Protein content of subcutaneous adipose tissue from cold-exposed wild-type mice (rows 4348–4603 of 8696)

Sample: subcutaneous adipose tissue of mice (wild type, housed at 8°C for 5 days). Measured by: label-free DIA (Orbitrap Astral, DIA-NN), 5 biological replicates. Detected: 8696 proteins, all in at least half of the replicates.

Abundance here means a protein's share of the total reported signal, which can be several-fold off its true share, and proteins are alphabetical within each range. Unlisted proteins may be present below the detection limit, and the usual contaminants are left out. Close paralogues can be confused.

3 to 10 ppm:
• Aamdc (Mth938 domain-containing protein)
• Adck1 (AarF domain-containing protein kinase 1)
• Afap1 (Actin filament-associated protein 1)
• Agps (Alkyldihydroxyacetonephosphate synthase, peroxisomal)
• Akap9 (A-kinase anchor protein 9)
• Akr1d1 (Aldo-keto reductase family 1 member D1)
• Aldh18a1 (Delta-1-pyrroline-5-carboxylate synthase)
• Aldh1b1 (Aldehyde dehydrogenase X, mitochondrial)
• Alox15 (Polyunsaturated fatty acid lipoxygenase ALOX15)
• Amfr (E3 ubiquitin-protein ligase AMFR)
• Ano1 (Anoctamin-1)
• Antkmt (Adenine nucleotide translocase lysine N-methyltransferase)
• Anxa8 (Annexin A8)
• Aox3 (Aldehyde oxidase 3)
• Apbb1ip (Amyloid beta A4 precursor protein-binding family B member 1-interacting protein)
• Apcdd1 (Protein APCDD1)
• Arap3 (Arf-GAP with Rho-GAP domain, ANK repeat and PH domain-containing protein 3)
• Arhgap26 (Rho GTPase-activating protein 26)
• Arhgap35 (Rho GTPase-activating protein 35)
• Arid1a (AT-rich interactive domain-containing protein 1A)
• Atp5pf (ATP synthase peripheral stalk subunit F6, mitochondrial)
• Atrx (Transcriptional regulator ATRX)
• Azi2 (5-azacytidine-induced protein 2)
• Banp (Protein BANP)
• Bcar1 (Breast cancer anti-estrogen resistance protein 1)
• Bccip (BRCA2 and CDKN1A-interacting protein)
• Bltp2 (Bridge-like lipid transfer protein family member 2)
• Bmp2k (BMP-2-inducible protein kinase)
• Brap (BRCA1-associated protein)
• C1qa (Complement C1q subcomponent subunit A)
• C3ar1 (C3a anaphylatoxin chemotactic receptor)
• Camk2a (Calcium/calmodulin-dependent protein kinase type II subunit alpha)
• Card19 (Caspase recruitment domain-containing protein 19)
• Ccdc69 (Coiled-coil domain-containing protein 69)
• Ccdc91 (Coiled-coil domain-containing protein 91)
• Ccdc97 (Coiled-coil domain-containing protein 97)
• Cd209b (CD209 antigen-like protein B)
• Cd248 (Endosialin)
• Cdc34 (Ubiquitin-conjugating enzyme E2 R1)
• Cend1 (Cell cycle exit and neuronal differentiation protein 1)
• Chchd2 (Coiled-coil-helix-coiled-coil-helix domain-containing protein 2)
• Chid1 (Chitinase domain-containing protein 1)
• Chmp6 (Charged multivesicular body protein 6)
• Chp2 (Calcineurin B homologous protein 2)
• Clasp1 (CLIP-associating protein 1)
• Clptm1l (Lipid scramblase CLPTM1L)
• Cmip (C-Maf-inducing protein)
• Cox7a2l (Cytochrome c oxidase subunit 7A2-like, mitochondrial)
• Crbn (Protein cereblon)
• Crebbp (Histone lysine acetyltransferase CREBBP)
• Crocc (Rootletin)
• Ctnnbl1 (Beta-catenin-like protein 1)
• Ctso (Cathepsin O)
• Cul7 (Cullin-7)
• Cyth1 (Cytohesin-1)
• Ddx39a (ATP-dependent RNA helicase DDX39A)
• Dhx30 (ATP-dependent RNA helicase DHX30)
• Dnajc2 (DnaJ homolog subfamily C member 2)
• Dohh (Deoxyhypusine hydroxylase)
• Dolk (Dolichol kinase)
• Dph2 (2-(3-amino-3-carboxypropyl)histidine synthase subunit 2)
• Dpysl5 (Dihydropyrimidinase-related protein 5)
• Dse (Dermatan-sulfate epimerase)
• Dtnbp1 (Dysbindin)
• Ecd (Protein ecdysoneless homolog)
• Edf1 (Endothelial differentiation-related factor 1)
• Eef2k (Eukaryotic elongation factor 2 kinase)
• Egflam (Pikachurin)
• Elp2 (Elongator complex protein 2)
• Elp4 (Elongator complex protein 4)
• Eml4 (Echinoderm microtubule-associated protein-like 4)
• Exosc6 (Exosome complex component MTR3)
• F8a1 (40-kDa huntingtin-associated protein)
• Fam3a (Protein FAM3A)
• Fam76b (Protein FAM76B)
• Fcn1 (Ficolin-1)
• Fmnl1 (Formin-like protein 1)
• Fut8 (Alpha-(1,6)-fucosyltransferase)
• Gabarap (Gamma-aminobutyric acid receptor-associated protein)
• Gask1b (Golgi-associated kinase 1B)
• Gbp5 (Guanylate-binding protein 5)
• Gdap2 (Ganglioside-induced differentiation-associated protein 2)
• Gfod1 (Glucose-fructose oxidoreductase domain-containing protein 1)
• Gimap8 (GTPase IMAP family member 8)
• Glt8d1 (Glycosyltransferase 8 domain-containing protein 1)
• Gm4952 (Glycine N-acyltransferase-like protein)
• Gnpnat1 (Glucosamine 6-phosphate N-acetyltransferase)
• Gpkow (G-patch domain and KOW motifs-containing protein)
• Gpx8 (Probable glutathione peroxidase 8)
• Guf1 (Translation factor Guf1, mitochondrial)
• Habp2 (Factor VII-activating protease)
• Hapln3 (Hyaluronan and proteoglycan link protein 3)
• Heatr5a (HEAT repeat-containing protein 5A)
• Hikeshi (Protein Hikeshi)
• Hk3 (Hexokinase-3)
• Hps6 (BLOC-2 complex member HPS6)
• Idi1 (Isopentenyl-diphosphate Delta-isomerase 1)
• Ighv3-6 (Ig heavy chain V region 3-6)
• Iglc3 (Ig lambda-3 chain C region)
• Ikbkg (NF-kappa-B essential modulator)
• Ilkap (Integrin-linked kinase-associated serine/threonine phosphatase 2C)
• Immp2l (Mitochondrial inner membrane protease subunit 2)
• Ip6k1 (Inositol hexakisphosphate kinase 1)
• Itgal (Integrin alpha-L)
• Kgd4 (Alpha-ketoglutarate dehydrogenase component 4)
• Klhl22 (Kelch-like protein 22)
• Krt8 (Keratin, type II cytoskeletal 8)
• Kynu (Kynureninase)
• Lrrc8c (Volume-regulated anion channel subunit LRRC8C)
• Lsg1 (Large subunit GTPase 1 homolog)
• Maco1 (Macoilin)
• Maea (E3 ubiquitin-protein transferase MAEA)
• Mag (Myelin-associated glycoprotein)
• Magi3 (Membrane-associated guanylate kinase, WW and PDZ domain-containing protein 3)
• Mapre3 (Microtubule-associated protein RP/EB family member 3)
• Mcm3 (DNA replication licensing factor MCM3)
• Mcmbp (Mini-chromosome maintenance complex-binding protein)
• Mcpt4 (Mast cell protease 4)
• Mff (Mitochondrial fission factor)
• Mgat2 (Alpha-1,6-mannosyl-glycoprotein 2-beta-N-acetylglucosaminyltransferase)
• Mib1 (E3 ubiquitin-protein ligase MIB1)
• Mipep (Mitochondrial intermediate peptidase)
• Mpeg1 (Macrophage-expressed gene 1 protein)
• Mrpl11 (Large ribosomal subunit protein uL11m)
• Mrpl14 (Large ribosomal subunit protein uL14m)
• Mrps10 (Small ribosomal subunit protein uS10m)
• Mtfp1 (Mitochondrial fission process protein 1)
• Mtmr1 (Phosphatidylinositol-3-phosphate phosphatase MTMR1)
• Mtmr3 (Phosphatidylinositol-3,5-bisphosphate 3-phosphatase MTMR3)
• Mtus1 (Microtubule-associated tumor suppressor 1 homolog)
• Myh2 (Myosin-2)
• Nav1 (Neuron navigator 1)
• Nckap1l (Nck-associated protein 1-like)
• Nedd9 (Enhancer of filamentation 1)
• Nelfcd (Negative elongation factor D)
• Nemf (Ribosome quality control complex subunit NEMF)
• Neo1 (Neogenin)
• Nes (Nestin)
• Neu1 (Sialidase-1)
• Nfia (Nuclear factor 1 A-type)
• Nfyc (Nuclear transcription factor Y subunit gamma)
• Noct (Nocturnin)
• Nolc1 (Nucleolar and coiled-body phosphoprotein 1)
• Notch1 (Neurogenic locus notch homolog protein 1)
• Ntrk2 (BDNF/NT-3 growth factors receptor)
• Nudt16l1 (Tudor-interacting repair regulator protein)
• Parl (Presenilin-associated rhomboid-like protein, mitochondrial)
• Parn (Poly(A)-specific ribonuclease PARN)
• Pcmtd2 (Protein-L-isoaspartate O-methyltransferase domain-containing protein 2)
• Pdcd4 (Programmed cell death protein 4)
• Pdf (Peptide deformylase, mitochondrial)
• Pdgfrb (Platelet-derived growth factor receptor beta)
• Pdpk1 (3-phosphoinositide-dependent protein kinase 1)
• Peak1 (Inactive tyrosine-protein kinase PEAK1)
• Pex6 (Peroxisomal ATPase PEX6)
• Pid1 (PTB-containing, cubilin and LRP1-interacting protein)
• Pin4 (Peptidyl-prolyl cis-trans isomerase NIMA-interacting 4)
• Pip4p2 (Type 2 phosphatidylinositol 4,5-bisphosphate 4-phosphatase)
• Pip5k1a (Phosphatidylinositol 4-phosphate 5-kinase type-1 alpha)
• Pirb (Paired immunoglobulin-like receptor B)
• Pithd1 (PITH domain-containing protein 1)
• Plbd2 (Putative phospholipase B-like 2)
• Plekha2 (Pleckstrin homology domain-containing family A member 2)
• Pomgnt1 (Protein O-linked-mannose beta-1,2-N-acetylglucosaminyltransferase 1)
• Ppp1r14a (Protein phosphatase 1 regulatory subunit 14A)
• Ppp1r18 (Phostensin)
• Ppp1r1a (Protein phosphatase 1 regulatory subunit 1A)
• Ppp4r1 (Serine/threonine-protein phosphatase 4 regulatory subunit 1)
• Prkcb (Protein kinase C beta type)
• Prodh2 (Hydroxyproline dehydrogenase)
• Q9CYI0 (Protein Njmu-R1)
• Rabgef1 (Rab5 GDP/GTP exchange factor)
• Rai14 (Ankycorbin)
• Rbm47 (RNA-binding protein 47)
• Rdh12 (Retinol dehydrogenase 12)
• Reck (Reversion-inducing cysteine-rich protein with Kazal motifs)
• Reps1 (RalBP1-associated Eps domain-containing protein 1)
• Ring1 (E3 ubiquitin-protein ligase RING1)
• Rmdn2 (Regulator of microtubule dynamics protein 2)
• Rmnd1 (Required for meiotic nuclear division protein 1 homolog)
• Rnf14 (E3 ubiquitin-protein ligase RNF14)
• Rnf170 (E3 ubiquitin-protein ligase RNF170)
• Rnf214 (RING finger protein 214)
• Rnf40 (E3 ubiquitin-protein ligase BRE1B)
• RO60 (RNA-binding protein Ro60)
• Rpp30 (Ribonuclease P protein subunit p30)
• Rufy3 (Protein RUFY3)
• Sec11c (Signal peptidase complex catalytic subunit SEC11C)
• Sec61a2 (Protein transport protein Sec61 subunit alpha isoform 2)
• Sema7a (Semaphorin-7A)
• Sh2d4a (SH2 domain-containing protein 4A)
• Shq1 (Protein SHQ1 homolog)
• Sik3 (Serine/threonine-protein kinase SIK3)
• Sin3a (Paired amphipathic helix protein Sin3a)
• Slc30a1 (Proton-coupled zinc antiporter SLC30A1)
• Slc30a9 (Proton-coupled zinc antiporter SLC30A9, mitochondrial)
• Slc35d1 (Nucleotide sugar transporter SLC35D1)
• Slc38a7 (Sodium-coupled neutral amino acid transporter 7)
• Slc41a3 (Solute carrier family 41 member 3)
• Slc5a3 (Sodium/myo-inositol cotransporter)
• Slc5a7 (High affinity choline transporter 1)
• Slco2a1 (Solute carrier organic anion transporter family member 2A1)
• Sltm (SAFB-like transcription modulator)
• Smcr8 (Guanine nucleotide exchange protein SMCR8)
• Smpd1 (Sphingomyelin phosphodiesterase)
• Smpdl3b (Acid sphingomyelinase-like phosphodiesterase 3b)
• Smtn (Smoothelin)
• Snapin (SNARE-associated protein Snapin)
• Snx18 (Sorting nexin-18)
• Sp100 (Nuclear autoantigen Sp-100)
• Spg21 (Maspardin)
• Sphk2 (Sphingosine kinase 2)
• Stmn1 (Stathmin)
• Synpo (Synaptopodin)
• Tacc2 (Transforming acidic coiled-coil-containing protein 2)
• Tango6 (Transport and Golgi organization protein 6 homolog)
• Tatdn1 (Deoxyribonuclease TATDN1)
• Tbc1d5 (TBC1 domain family member 5)
• Tcaf2 (TRPM8 channel-associated factor 2)
• Tcof1 (Treacle protein)
• Tdrkh (Tudor and KH domain-containing protein)
• Thoc2 (THO complex subunit 2)
• Timm10 (Mitochondrial import inner membrane translocase subunit Tim10)
• Timmdc1 (Complex I assembly factor TIMMDC1, mitochondrial)
• Tlr3 (Toll-like receptor 3)
• Tmem129 (E3 ubiquitin-protein ligase TM129)
• Tmem168 (Transmembrane protein 168)
• Tmem201 (Transmembrane protein 201)
• Tor4a (Torsin-4A)
• Tp53rkb (EKC/KEOPS complex subunit Tp53rkb)
• Tpst1 (Protein-tyrosine sulfotransferase 1)
• Trafd1 (TRAF-type zinc finger domain-containing protein 1)
• Trio (Triple functional domain protein)
• Trir (Telomerase RNA component interacting RNase)
• Tspan14 (Tetraspanin-14)
• Ttc27 (Tetratricopeptide repeat protein 27)
• Ttc7a (Tetratricopeptide repeat protein 7A)
• Ttyh2 (Protein tweety homolog 2)
• Tusc3 (Dolichyl-diphosphooligosaccharide--protein glycosyltransferase subunit TUSC3)
• Tut7 (Terminal uridylyltransferase 7)
• Ubr3 (E3 ubiquitin-protein ligase UBR3)
• Unc119b (Protein unc-119 homolog B)
• Unc13b (Protein unc-13 homolog B)
• Vamp7 (Vesicle-associated membrane protein 7)
• Vcpip1 (Deubiquitinating protein VCPIP1)
• Vrk1 (Serine/threonine-protein kinase VRK1)
• Vta1 (Vacuolar protein sorting-associated protein VTA1 homolog)
• Wdr12 (Ribosome biogenesis protein WDR12)
• Wdr6 (tRNA (34-2'-O)-methyltransferase regulator WDR6)
• Yipf6 (Protein YIPF6)
• Zc2hc1a (Zinc finger C2HC domain-containing protein 1A)
• Zc3h13 (Zinc finger CCCH domain-containing protein 13)
• Zc3h4 (Zinc finger CCCH domain-containing protein 4)
• Zeb2 (Zinc finger E-box-binding homeobox 2)
• Zftraf1 (Zinc finger TRAF-type-containing protein 1)
• Zwint (Outer kinetochore KNL1 complex subunit ZWINT)